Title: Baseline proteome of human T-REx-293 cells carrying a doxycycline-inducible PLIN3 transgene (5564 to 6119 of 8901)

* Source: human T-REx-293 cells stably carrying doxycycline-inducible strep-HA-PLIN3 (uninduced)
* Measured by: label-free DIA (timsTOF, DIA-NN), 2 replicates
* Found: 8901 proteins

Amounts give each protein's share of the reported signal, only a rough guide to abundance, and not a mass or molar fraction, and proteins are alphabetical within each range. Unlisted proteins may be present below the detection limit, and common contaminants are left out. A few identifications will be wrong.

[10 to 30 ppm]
* ABHD17B, Alpha/beta hydrolase domain-containing protein 17B
* ACAP2, Arf-GAP with coiled-coil, ANK repeat and PH domain-containing protein 2
* ACD, Adrenocortical dysplasia protein homolog
* ACHE, Acetylcholinesterase
* ADAM17, Disintegrin and metalloproteinase domain-containing protein 17
* ADAM9, Disintegrin and metalloproteinase domain-containing protein 9
* ADAT1, tRNA-specific adenosine deaminase 1
* ADAT3, Probable inactive tRNA-specific adenosine deaminase-like protein 3
* AFG2B, ATPase family gene 2 protein homolog B
* AGRN, Agrin
* AHCYL2, Adenosylhomocysteinase 3
* AKAP11, A-kinase anchor protein 11
* ALG12, Dol-P-Man:Man(7)GlcNAc(2)-PP-Dol alpha-1,6-mannosyltransferase
* ALKBH1, Nucleic acid dioxygenase ALKBH1
* ALKBH4, Alpha-ketoglutarate-dependent dioxygenase alkB homolog 4
* ALKBH8, tRNA (carboxymethyluridine(34)-5-O)-methyltransferase ALKBH8
* ANKMY2, Ankyrin repeat and MYND domain-containing protein 2
* ANKRD13A, Ankyrin repeat domain-containing protein 13A
* ANKRD13D, Ankyrin repeat domain-containing protein 13D
* ANKRD26, Ankyrin repeat domain-containing protein 26
* AP1G2, AP-1 complex subunit gamma-like 2
* AP4S1, AP-4 complex subunit sigma-1
* APBB1, Amyloid beta precursor protein binding family B member 1
* APTX, Aprataxin
* ARHGAP10, Rho GTPase-activating protein 10
* ARHGAP21, Rho GTPase-activating protein 21
* ARHGAP29, Rho GTPase-activating protein 29
* ARHGEF6, Rho guanine nucleotide exchange factor 6
* ARID3B, AT-rich interactive domain-containing protein 3B
* ARMH3, Armadillo-like helical domain-containing protein 3
* ARSB, Arylsulfatase B
* ATF6, Cyclic AMP-dependent transcription factor ATF-6 alpha
* ATF6B, Cyclic AMP-dependent transcription factor ATF-6 beta
* ATG101, Autophagy-related protein 101
* ATL1, Atlastin-1
* ATP7A, Copper-transporting ATPase 1
* ATP9A, Probable phospholipid-transporting ATPase IIA
* AZI2, 5-azacytidine-induced protein 2
* B4GALT1, Beta-1,4-galactosyltransferase 1
* BAD, Bcl2-associated agonist of cell death
* BAK1, Bcl-2 homologous antagonist/killer
* BAP1, Ubiquitin carboxyl-terminal hydrolase BAP1
* BARD1, BRCA1-associated RING domain protein 1
* BCAR1, Breast cancer anti-estrogen resistance protein 1
* BCAS3, BCAS3 microtubule associated cell migration factor
* BET1L, BET1-like protein
* BLOC1S2, Biogenesis of lysosome-related organelles complex 1 subunit 2
* BMP7, Bone morphogenetic protein 7
* BRAF, Serine/threonine-protein kinase B-raf
* BRCA1, Breast cancer type 1 susceptibility protein
* BRF1, Transcription factor IIIB 90 kDa subunit
* BRIP1, Fanconi anemia group J protein
* BRMS1L, Breast cancer metastasis-suppressor 1-like protein
* BRPF3, Bromodomain and PHD finger-containing protein 3
* BUB1, Mitotic checkpoint serine/threonine-protein kinase BUB1
* C18orf21, UPF0711 protein C18orf21
* C1GALT1, Glycoprotein-N-acetylgalactosamine 3-beta-galactosyltransferase 1
* C2orf69, Mitochondrial protein C2orf69
* C6orf47, Uncharacterized protein C6orf47
* C9orf40, Uncharacterized protein C9orf40
* CACHD1, VWFA and cache domain-containing protein 1
* CACNA2D2, Voltage-dependent calcium channel subunit alpha-2/delta-2
* CAMK1D, Calcium/calmodulin-dependent protein kinase type 1D
* CAMSAP3, Calmodulin-regulated spectrin-associated protein 3
* CAND2, Cullin-associated NEDD8-dissociated protein 2
* CARMIL2, Capping protein, Arp2/3 and myosin-I linker protein 2
* CASTOR2, Cytosolic arginine sensor for mTORC1 subunit 2
* CAV2, Caveolin-2
* CBARP, Voltage-dependent calcium channel beta subunit-associated regulatory protein
* CBX4, E3 SUMO-protein ligase CBX4
* CC2D1B, Coiled-coil and C2 domain-containing protein 1B
* CCDC106, Coiled-coil domain-containing protein 106
* CCDC167, Coiled-coil domain-containing protein 167
* CCDC171, Coiled-coil domain-containing protein 171
* CCDC174, Coiled-coil domain-containing protein 174
* CCDC28B, Coiled-coil domain-containing protein 28B
* CCDC77, Coiled-coil domain-containing protein 77
* CCPG1, Cell cycle progression protein 1
* CD109, CD109 antigen
* CD58, Lymphocyte function-associated antigen 3
* CD59, CD59 glycoprotein
* CDAN1, Codanin-1
* CDC42EP4, Cdc42 effector protein 4
* CDK16, Cyclin-dependent kinase 16
* CDR2, Cerebellar degeneration-related protein 2
* CDS1, Phosphatidate cytidylyltransferase 1
* CEBPA, CCAAT/enhancer-binding protein alpha
* CEBPB, CCAAT/enhancer-binding protein beta
* CENPS, Centromere protein S
* CENPT, Centromere protein T
* CEP120, Centrosomal protein of 120 kDa
* CEP170B, Centrosomal protein of 170 kDa protein B
* CEP20, Centrosomal protein 20
* CEP83, Centrosomal protein of 83 kDa
* CEP97, Centrosomal protein of 97 kDa
* CFAP43, Cilia- and flagella-associated protein 43
* CHD2, Chromodomain-helicase-DNA-binding protein 2
* CHDH, Choline dehydrogenase, mitochondrial
* CHEK2, Serine/threonine-protein kinase Chk2
* CHFR, E3 ubiquitin-protein ligase CHFR
* CHKA, Choline kinase alpha
* CHMP4C, Charged multivesicular body protein 4c
* CHPF2, Chondroitin sulfate glucuronyltransferase
* CINP, Cyclin-dependent kinase 2-interacting protein
* CLCN3, H(+)/Cl(-) exchange transporter 3
* CLK2, Dual specificity protein kinase CLK2
* CLN8, Protein CLN8
* CLSTN1, Calsyntenin-1
* CNTN1, Contactin-1
* COL4A2, Collagen alpha-2(IV) chain
* COMMD2, COMM domain-containing protein 2
* COMMD8, COMM domain-containing protein 8
* CREBBP, CREB-binding protein
* CREG1, Protein CREG1
* CROT, Peroxisomal carnitine O-octanoyltransferase
* CRY2, Cryptochrome-2
* CRYL1, Lambda-crystallin homolog
* CSGALNACT2, Chondroitin sulfate N-acetylgalactosaminyltransferase 2
* CYB5R4, Cytochrome b5 reductase 4
* CYBC1, Cytochrome b-245 chaperone 1
* CYP20A1, Cytochrome P450 20A1
* CYP4X1, Cytochrome P450 4X1
* DAGLB, Diacylglycerol lipase-beta
* DAPK3, Death-associated protein kinase 3
* DCAF15, DDB1- and CUL4-associated factor 15
* DDX11, ATP-dependent DNA helicase DDX11
* DDX19B, ATP-dependent RNA helicase DDX19B
* DECR1, 2,4-dienoyl-CoA reductase [(3E)-enoyl-CoA-producing], mitochondrial
* DENND6A, Protein DENND6A
* DERPC, Decreased expression in renal and prostate cancer protein
* DGLUCY, D-glutamate cyclase, mitochondrial
* DHDDS, Dehydrodolichyl diphosphate synthase complex subunit DHDDS
* DHRS1, Dehydrogenase/reductase SDR family member 1
* DHRS3, Short-chain dehydrogenase/reductase 3
* DHX35, Probable ATP-dependent RNA helicase DHX35
* DLX5, Homeobox protein DLX-5
* DNAJB14, DnaJ homolog subfamily B member 14
* DNAJC6, Auxilin
* DOCK5, Dedicator of cytokinesis protein 5
* DOCK9, Dedicator of cytokinesis protein 9
* DONSON, Protein downstream neighbor of Son
* DOP1B, Protein DOP1B
* DSC2, Desmocollin-2
* DYM, Dymeclin
* DYRK1A, Dual specificity tyrosine-phosphorylation-regulated kinase 1A
* E2F1, Transcription factor E2F1
* EAPP, E2F-associated phosphoprotein
* ECT2, Protein ECT2
* EDIL3, EGF-like repeat and discoidin I-like domain-containing protein 3
* EEFSEC, Selenocysteine-specific elongation factor
* EFCAB14, EF-hand calcium-binding domain-containing protein 14
* EFNA5, Ephrin-A5
* EHD3, EH domain-containing protein 3
* ELP4, Elongator complex protein 4
* ELP5, Elongator complex protein 5
* EPHB3/EPHB4, Ephrin type-B receptor 3
* EPN2, Epsin-2
* ERCC5, DNA excision repair protein ERCC-5
* ERCC6, DNA excision repair protein ERCC-6
* ERICH1, Glutamate-rich protein 1
* ETNK1, Ethanolamine kinase 1
* EVPL, Envoplakin
* EXOC6B, Exocyst complex component 6B
* EXTL3, Exostosin-like 3
* EYA4, Protein phosphatase EYA4
* FAAP24, Fanconi anemia core complex-associated protein 24
* FADD, FAS-associated death domain protein
* FAM120C, Constitutive coactivator of PPAR-gamma-like protein 2
* FAM171A1, Protein FAM171A1
* FAM204A, Protein FAM204A
* FAM234A, Protein FAM234A
* FAM241A, Uncharacterized protein FAM241A
* FAM76A, Protein FAM76A
* FAM98C, Protein FAM98C
* FANCA, Fanconi anemia group A protein
* FANCG, Fanconi anemia group G protein
* FAS, Tumor necrosis factor receptor superfamily member 6
* FASTKD1, FAST kinase domain-containing protein 1, mitochondrial
* FBXL19, F-box/LRR-repeat protein 19
* FBXL6, F-box/LRR-repeat protein 6
* FBXO21, F-box only protein 21
* FBXO46, F-box only protein 46
* FCHSD2, F-BAR and double SH3 domains protein 2
* FEM1A, Protein fem-1 homolog A
* FHIT, Bis(5'-adenosyl)-triphosphatase
* FKBP14, Peptidyl-prolyl cis-trans isomerase FKBP14
* FMN2, Formin-2
* FNDC3B, Fibronectin type III domain-containing protein 3B
* FOXO3, Forkhead box protein O3
* FREM2, FRAS1-related extracellular matrix protein 2
* FRMD8, FERM domain-containing protein 8
* FRYL, Protein furry homolog-like
* FUT8, Alpha-(1,6)-fucosyltransferase
* GABPB1, GA-binding protein subunit beta-1
* GALK2, N-acetylgalactosamine kinase
* GALNT11, Polypeptide N-acetylgalactosaminyltransferase 11
* GALNT5, Polypeptide N-acetylgalactosaminyltransferase 5
* GATA4, Transcription factor GATA-4
* GEN1, Flap endonuclease GEN homolog 1
* GNPDA2, Glucosamine-6-phosphate deaminase 2
* GOLGA1, Golgin subfamily A member 1
* GOLM2, Protein GOLM2
* GPATCH2, G patch domain-containing protein 2
* GPBP1L1, Vasculin-like protein 1
* GPCPD1, Glycerophosphocholine phosphodiesterase GPCPD1
* GRB7, Growth factor receptor-bound protein 7
* GRK2, Beta-adrenergic receptor kinase 1
* GSTCD, Glutathione S-transferase C-terminal domain-containing protein
* GTF3C6, General transcription factor 3C polypeptide 6
* GTPBP8, GTP-binding protein 8
* H6PD, GDH/6PGL endoplasmic bifunctional protein
* HDAC6, Protein deacetylase HDAC6
* HDAC7, Histone deacetylase 7
* HDDC3, Guanosine-3',5'-bis(diphosphate) 3'-pyrophosphohydrolase MESH1
* HERC4, Probable E3 ubiquitin-protein ligase HERC4
* HMGCR, 3-hydroxy-3-methylglutaryl-coenzyme A reductase
* HMGXB4, HMG domain-containing protein 4
* HOMER1, Homer protein homolog 1
* HOOK2, Protein Hook homolog 2
* HOXA5, Homeobox protein Hox-A5
* IBTK, Inhibitor of Bruton tyrosine kinase
* IFT22, Intraflagellar transport protein 22 homolog
* IGSF8, Immunoglobulin superfamily member 8
* IL17RA, Interleukin-17 receptor A
* INPP4A, Inositol polyphosphate-4-phosphatase type I A
* INPP5E, Phosphatidylinositol polyphosphate 5-phosphatase type IV
* INTS2, Integrator complex subunit 2
* IP6K1, Inositol hexakisphosphate kinase 1
* IQANK1, IQ motif and ankyrin repeat domain-containing protein 1
* IQCB1, IQ calmodulin-binding motif-containing protein 1
* IQGAP3, Ras GTPase-activating-like protein IQGAP3
* IREB2, Iron-responsive element-binding protein 2
* IRF5, Interferon regulatory factor 5
* ITFG1, T-cell immunomodulatory protein
* ITGA4, Integrin alpha-4
* ITGB3BP, Centromere protein R
* JAM3, Junctional adhesion molecule C
* JMY, Junction-mediating and -regulatory protein
* KANSL1, KAT8 regulatory NSL complex subunit 1
* KANSL2, KAT8 regulatory NSL complex subunit 2
* KAT2B, Histone acetyltransferase KAT2B
* KBTBD11, Kelch repeat and BTB domain-containing protein 11
* KCTD1, BTB/POZ domain-containing protein KCTD1
* KCTD5, BTB/POZ domain-containing protein KCTD5
* KDM5B, Lysine-specific demethylase 5B
* KDM6A, Lysine-specific demethylase 6A
* KEAP1, Kelch-like ECH-associated protein 1
* KIAA0319L, Dyslexia-associated protein KIAA0319-like protein
* KIAA1191, Putative monooxygenase p33MONOX
* KIF13B, Kinesin-like protein KIF13B
* KIF15, Kinesin-like protein KIF15
* KIF3B, Kinesin-like protein KIF3B
* KLHL12, Kelch-like protein 12
* L3MBTL2, Lethal(3)malignant brain tumor-like protein 2
* LAGE3, EKC/KEOPS complex subunit LAGE3
* LAMA2, Laminin subunit alpha-2
* LATS1, Serine/threonine-protein kinase LATS1
* LDLR, Low-density lipoprotein receptor
* LGALS8, Galectin-8
* LIG4, DNA ligase 4
* LLGL2, LLGL scribble cell polarity complex component 2
* LONP2, Lon protease homolog 2, peroxisomal
* LPIN2, Phosphatidate phosphatase LPIN2
* LRFN1, Leucine-rich repeat and fibronectin type III domain-containing protein 1
* LRP11, Low-density lipoprotein receptor-related protein 11
* LRRC8E, Volume-regulated anion channel subunit LRRC8E
* LSM10, U7 snRNA-associated Sm-like protein LSm10
* LYSMD2, LysM and putative peptidoglycan-binding domain-containing protein 2
* MALSU1, Mitochondrial assembly of ribosomal large subunit protein 1
* MAN1A2, Mannosyl-oligosaccharide 1,2-alpha-mannosidase IB
* MAN2C1, Alpha-mannosidase 2C1
* MANEA, Glycoprotein endo-alpha-1,2-mannosidase
* MAPK13, Mitogen-activated protein kinase 13
* MAPK1IP1L, MAPK-interacting and spindle-stabilizing protein-like
* MAPKAP1, Target of rapamycin complex 2 subunit MAPKAP1
* MAPT, Microtubule-associated protein tau
* MB21D2, Nucleotidyltransferase MB21D2
* MBNL1, Muscleblind-like protein 1
* MBNL2/MBNL1, Muscleblind-like protein 2
* MCRS1, Microspherule protein 1
* MCUB, Calcium uniporter regulatory subunit MCUb, mitochondrial
* MCUR1, Mitochondrial calcium uniporter regulator 1
* MDP1, Magnesium-dependent phosphatase 1
* MED12, Mediator of RNA polymerase II transcription subunit 12
* MED17, Mediator of RNA polymerase II transcription subunit 17
* MGAT2, Alpha-1,6-mannosyl-glycoprotein 2-beta-N-acetylglucosaminyltransferase
* MICALL1, MICAL-like protein 1
* MICB, MHC class I polypeptide-related sequence B
* MICOS13, MICOS complex subunit MIC13
* MIEF2, Mitochondrial dynamics protein MID49
* MINK1, Misshapen-like kinase 1
* MLLT11, Protein AF1q
* MOB3A, MOB kinase activator 3A
* MOXD1, DBH-like monooxygenase protein 1
* MPDZ, Multiple PDZ domain protein
* MPP2, MAGUK p55 subfamily member 2
* MRPL35, Large ribosomal subunit protein bL35m
* MRTFA, Myocardin-related transcription factor A
* MRTFB, Myocardin-related transcription factor B
* MTCL1, Microtubule cross-linking factor 1
* MTCL2, Microtubule cross-linking factor 2
* MTM1, Myotubularin
* MTMR10, Myotubularin-related protein 10
* MXRA7, Matrix-remodeling-associated protein 7
* MYBL2, Myb-related protein B
* MYL4, Myosin light chain 4
* MYO19, Unconventional myosin-XIX
* MYO9B, Unconventional myosin-IXb
* NAAA, N-acylethanolamine-hydrolyzing acid amidase
* NAPRT, Nicotinate phosphoribosyltransferase
* NAV1, Neuron navigator 1
* NCKIPSD, NCK-interacting protein with SH3 domain
* NDRG4, Protein NDRG4
* NDUFAF5, Arginine-hydroxylase NDUFAF5, mitochondrial
* NEURL4, Neuralized-like protein 4
* NFKBIL1, NF-kappa-B inhibitor-like protein 1
* NFX1, Transcriptional repressor NF-X1
* NKIRAS1, NF-kappa-B inhibitor-interacting Ras-like protein 1
* NMNAT1, Nicotinamide/nicotinic acid mononucleotide adenylyltransferase 1
* NPC2, NPC intracellular cholesterol transporter 2
* NR2C2, Nuclear receptor subfamily 2 group C member 2
* NR2F6, Nuclear receptor subfamily 2 group F member 6
* NRCAM, Neuronal cell adhesion molecule
* NT5C, 5'(3')-deoxyribonucleotidase, cytosolic type
* NUFIP1, FMR1-interacting protein NUFIP1
* NXT1, NTF2-related export protein 1
* OMA1, Metalloendopeptidase OMA1, mitochondrial
* OPTN, Optineurin
* ORC1, Origin recognition complex subunit 1
* OSTM1, Osteopetrosis-associated transmembrane protein 1
* OTUD3, OTU domain-containing protein 3
* PABIR2, PABIR family member 2
* PACC1, Proton-activated chloride channel
* PACS1, Phosphofurin acidic cluster sorting protein 1
* PAPOLG, Poly(A) polymerase gamma
* PBX1/PBX2, Pre-B-cell leukemia transcription factor 1
* PBX2, Pre-B-cell leukemia transcription factor 2
* PDE4DIP, Myomegalin
* PDP1, [Pyruvate dehydrogenase [acetyl-transferring]]-phosphatase 1, mitochondrial
* PEX1, Peroxisomal ATPase PEX1
* PEX13, Peroxisomal membrane protein PEX13
* PEX5, Peroxisomal targeting signal 1 receptor
* PFKFB2, 6-phosphofructo-2-kinase/fructose-2,6-bisphosphatase 2
* PFKFB3, 6-phosphofructo-2-kinase/fructose-2,6-bisphosphatase 3
* PHAF1, Phagosome assembly factor 1
* PIAS1, E3 SUMO-protein ligase PIAS1
* PIP4P1, Type 1 phosphatidylinositol 4,5-bisphosphate 4-phosphatase
* PLCB1, 1-phosphatidylinositol 4,5-bisphosphate phosphodiesterase beta-1
* PLCH1, 1-phosphatidylinositol 4,5-bisphosphate phosphodiesterase eta-1
* PLEKHA7, Pleckstrin homology domain-containing family A member 7
* PLEKHH3, Pleckstrin homology domain-containing family H member 3
* PNPLA2, Patatin-like phospholipase domain-containing protein 2
* PNPLA8, Calcium-independent phospholipase A2-gamma
* POFUT2, GDP-fucose protein O-fucosyltransferase 2
* POLE2, DNA polymerase epsilon subunit 2
* POLL, DNA polymerase lambda
* POLR2F, DNA-directed RNA polymerases I, II, and III subunit RPABC2
* POLR2J, DNA-directed RNA polymerase II subunit RPB11-a
* POLR3K, DNA-directed RNA polymerase III subunit RPC10
* POMP, Proteasome maturation protein
* POU3F2, POU domain, class 3, transcription factor 2
* PPIP5K1, Inositol hexakisphosphate and diphosphoinositol-pentakisphosphate kinase 1
* PPM1L, Protein phosphatase 1L
* PPP3CC, Serine/threonine-protein phosphatase 2B catalytic subunit gamma isoform
* PRELID1, PRELI domain-containing protein 1, mitochondrial
* PROSER2, Proline and serine-rich protein 2
* PRPH, Peripherin
* PRR11, Proline-rich protein 11
* PRXL2B, Prostamide/prostaglandin F synthase
* PSEN2, Presenilin-2
* PSMC3IP, Homologous-pairing protein 2 homolog
* PSMD5, 26S proteasome non-ATPase regulatory subunit 5
* PTPRA, Receptor-type tyrosine-protein phosphatase alpha
* PTPRD/PTPRS, Receptor-type tyrosine-protein phosphatase delta
* PTPRK, Receptor-type tyrosine-protein phosphatase kappa
* PTPRU, Receptor-type tyrosine-protein phosphatase U
* PTS, 6-pyruvoyl tetrahydrobiopterin synthase
* PYURF, Protein preY, mitochondrial
* Q6ZSR9, Uncharacterized protein FLJ45252
* QSER1, Glutamine and serine-rich protein 1
* R3HDM2, R3H domain-containing protein 2
* RAB11FIP5, Rab11 family-interacting protein 5
* RAB27A, Ras-related protein Rab-27A
* RAB29, Ras-related protein Rab-7L1
* RAB39A, Ras-related protein Rab-39A
* RAB3A, Ras-related protein Rab-3A
* RABGAP1L, Rab GTPase-activating protein 1-like
* RABIF, Guanine nucleotide exchange factor MSS4
* RAI1, Retinoic acid-induced protein 1
* RALGAPA1, Ral GTPase-activating protein subunit alpha-1
* RASA1, Ras GTPase-activating protein 1
* RAVER2, Ribonucleoprotein PTB-binding 2
* RBM23, Probable RNA-binding protein 23
* RBP1, Retinol-binding protein 1
* RBPMS, RNA-binding protein with multiple splicing
* RCCD1, RCC1 domain-containing protein 1
* RCE1, CAAX prenyl protease 2
* RELCH, RAB11-binding protein RELCH
* RFLNB, Refilin-B
* RIMOC1, RAB7A-interacting MON1-CCZ1 complex subunit 1
* RINT1, RAD50-interacting protein 1
* RIPK2, Receptor-interacting serine/threonine-protein kinase 2
* RIPOR1, Rho family-interacting cell polarization regulator 1
* RLIM, E3 ubiquitin-protein ligase RLIM
* RMI1, RecQ-mediated genome instability protein 1
* RNF123, E3 ubiquitin-protein ligase RNF123
* RNF138, E3 ubiquitin-protein ligase RNF138
* RNF181, E3 ubiquitin-protein ligase RNF181
* RNF220, E3 ubiquitin-protein ligase RNF220
* RNF41, E3 ubiquitin-protein ligase NRDP1
* RNF5, E3 ubiquitin-protein ligase RNF5
* RP9, Retinitis pigmentosa 9 protein
* RSBN1, Lysine-specific demethylase 9
* RXRB, Retinoic acid receptor RXR-beta
* SCRN2, Secernin-2
* SDC1, Syndecan-1
* SDC4, Syndecan-4
* SEC14L4, SEC14-like protein 4
* SEPTIN10, Septin-10
* SFXN3, Sideroflexin-3
* SH2B1, SH2B adapter protein 1
* SH3KBP1, SH3 domain-containing kinase-binding protein 1
* SH3RF1, E3 ubiquitin-protein ligase SH3RF1
* SHC1, SHC-transforming protein 1
* SHPRH, E3 ubiquitin-protein ligase SHPRH
* SIL1, Nucleotide exchange factor SIL1
* SIMC1, SUMO-interacting motif-containing protein 1
* SIN3B, Paired amphipathic helix protein Sin3b
* SKI, Ski oncogene
* SLC12A6, Solute carrier family 12 member 6
* SLC26A2, Sulfate transporter
* SLC30A5, Proton-coupled zinc antiporter SLC30A5
* SLC35A1, CMP-sialic acid transporter
* SLC35F6, Solute carrier family 35 member F6
* SLC39A1, Zinc transporter ZIP1
* SLC39A10, Zinc transporter ZIP10
* SLC46A1, Proton-coupled folate transporter
* SLC4A7, Sodium bicarbonate cotransporter 3
* SLC6A8, Sodium- and chloride-dependent creatine transporter 1
* SLCO4A1, Solute carrier organic anion transporter family member 4A1
* SLF2, SMC5-SMC6 complex localization factor protein 2
* SMAD9/SMAD1/SMAD5, Mothers against decapentaplegic homolog 9
* SMYD2, N-lysine methyltransferase SMYD2
* SNAP47, Synaptosomal-associated protein 47
* SNX11, Sorting nexin-11
* SORBS1, Sorbin and SH3 domain-containing protein 1
* SPA17, Sperm surface protein Sp17
* SREK1IP1, Protein SREK1IP1
* SSX2IP, Afadin- and alpha-actinin-binding protein
* STAT5B, Signal transducer and activator of transcription 5B
* STIL, SCL-interrupting locus protein
* STK10, Serine/threonine-protein kinase 10
* SUFU, Suppressor of fused homolog
* SUMF1, Formylglycine-generating enzyme
* SUV39H2, Histone-lysine N-methyltransferase SUV39H2
* SYP, Synaptophysin
* SYVN1, E3 ubiquitin-protein ligase synoviolin
* TADA1, Transcriptional adapter 1
* TADA2B, Transcriptional adapter 2-beta
* TAF1, Transcription initiation factor TFIID subunit 1
* TAF10, Transcription initiation factor TFIID subunit 10
* TAF5, Transcription initiation factor TFIID subunit 5
* TAF9B, Transcription initiation factor TFIID subunit 9B
* TAOK3, Serine/threonine-protein kinase TAO3
* TARS3, Threonine--tRNA ligase 2, cytoplasmic
* TBC1D2B, TBC1 domain family member 2B
* TDRD3, Tudor domain-containing protein 3
* TENM3, Teneurin-3
* THTPA, Thiamine-triphosphatase
* TIMM8B, Mitochondrial import inner membrane translocase subunit Tim8 B
* TIMM9, Mitochondrial import inner membrane translocase subunit Tim9
* TIMP1, Metalloproteinase inhibitor 1
* TLCD4, TLC domain-containing protein 4
* TLE5, TLE family member 5
* TMEM168, Transmembrane protein 168
* TMEM67, Meckelin
* TMEM68, DGAT1/2-independent enzyme synthesizing storage lipids
* TMEM69, Transmembrane protein 69
* TMEM87A, Transmembrane protein 87A
* TMEM9, Proton-transporting V-type ATPase complex assembly regulator TMEM9
* TMLHE, Trimethyllysine dioxygenase, mitochondrial
* TNIP1, TNFAIP3-interacting protein 1
* TOM1L2, TOM1-like protein 2
* TOR3A, Torsin-3A
* TRAF7, E3 ubiquitin-protein ligase TRAF7
* TRIM4, E3 ubiquitin-protein ligase TRIM4
* TRIM41, E3 ubiquitin-protein ligase TRIM41
* TRIM5, Tripartite motif-containing protein 5
* TRIM9, E3 ubiquitin-protein ligase TRIM9
* TRIP4, Activating signal cointegrator 1
* TRMT13, tRNA:m(4)X modification enzyme TRM13 homolog
* TRMT44, Probable tRNA (uracil-O(2)-)-methyltransferase
* TRPC4AP, Short transient receptor potential channel 4-associated protein
* TRUB2, Pseudouridylate synthase TRUB2, mitochondrial
* TSPAN7, Tetraspanin-7
* TSR2, Pre-rRNA-processing protein TSR2 homolog
* TTC14, Tetratricopeptide repeat protein 14
* TTC21B, Tetratricopeptide repeat protein 21B
* TTC7B, Tetratricopeptide repeat protein 7B
* TTI2, TELO2-interacting protein 2
* TUFT1, Tuftelin
* TUSC3, Dolichyl-diphosphooligosaccharide--protein glycosyltransferase subunit TUSC3
* UBAP1, Ubiquitin-associated protein 1
* UBN2, Ubinuclein-2
* UPRT, Uracil phosphoribosyltransferase homolog
* URGCP, Up-regulator of cell proliferation
* URM1, Ubiquitin-related modifier 1
* USP3, Ubiquitin carboxyl-terminal hydrolase 3
* USP32, Ubiquitin carboxyl-terminal hydrolase 32
* VAMP4, Vesicle-associated membrane protein 4
* VEZT, Vezatin
* VHL, von Hippel-Lindau disease tumor suppressor
* VIPAS39, Spermatogenesis-defective protein 39 homolog
* WASHC3, WASH complex subunit 3
* WDR35, WD repeat-containing protein 35
* WDR37, WD repeat-containing protein 37
* WDR47, WD repeat-containing protein 47
* WDR54, WD repeat-containing protein 54
* WDR7, WD repeat-containing protein 7
* WDR73, Integrator complex assembly factor WDR73
* WDSUB1, WD repeat, SAM and U-box domain-containing protein 1
* WDTC1, WD and tetratricopeptide repeats protein 1
* WIPI2, WD repeat domain phosphoinositide-interacting protein 2
* WWOX, WW domain-containing oxidoreductase
* XPR1, Solute carrier family 53 member 1
* XYLB, Xylulose kinase
* XYLT2, Xylosyltransferase 2
* YAF2, YY1-associated factor 2
* YIPF4, Protein YIPF4
* ZBED1, E3 SUMO-protein ligase ZBED1
* ZC2HC1A, Zinc finger C2HC domain-containing protein 1A
* ZCCHC10, Zinc finger CCHC domain-containing protein 10
* ZDHHC13, Palmitoyltransferase ZDHHC13
* ZFC3H1, Zinc finger C3H1 domain-containing protein
* ZFP64, Zinc finger protein 64
* ZFP91, E3 ubiquitin-protein ligase ZFP91
* ZFX, Zinc finger X-chromosomal protein
* ZFYVE19, Abscission/NoCut checkpoint regulator
* ZKSCAN1, Zinc finger protein with KRAB and SCAN domains 1
* ZNF106, Zinc finger protein 106
* ZNF275, Zinc finger protein 275
* ZNF277, Zinc finger protein 277
* ZNF292, Zinc finger protein 292
* ZNF324, Zinc finger protein 324A
* ZNF451, E3 SUMO-protein ligase ZNF451
* ZNF507, Zinc finger protein 507
* ZNF536, Zinc finger protein 536
* ZNF567, Zinc finger protein 567
* ZNF568, Zinc finger protein 568
* ZNF574, Zinc finger protein 574
* ZNF800, Zinc finger protein 800
* ZNHIT1, Zinc finger HIT domain-containing protein 1
* ZNHIT3, Zinc finger HIT domain-containing protein 3
* ZNRF2, E3 ubiquitin-protein ligase ZNRF2
* ZSCAN18, Zinc finger and SCAN domain-containing protein 18
* ZYG11B, Protein zyg-11 homolog B